Triticum aestivum A0A3B6D9I1 Subtilisin-chymotrypsin inhibitor-2A

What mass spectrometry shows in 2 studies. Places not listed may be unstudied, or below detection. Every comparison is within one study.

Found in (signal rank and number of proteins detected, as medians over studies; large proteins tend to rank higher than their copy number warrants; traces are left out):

• leaf	#570 of 4100 (1 study)
• root	#1400 of 6100 (1 study)

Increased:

• leaves of hydroponically grown wheat seedlings (cultivar Leningradskaya 6); drought (20% PEG-6000, 8 days) vs control: 1.9× (n=3)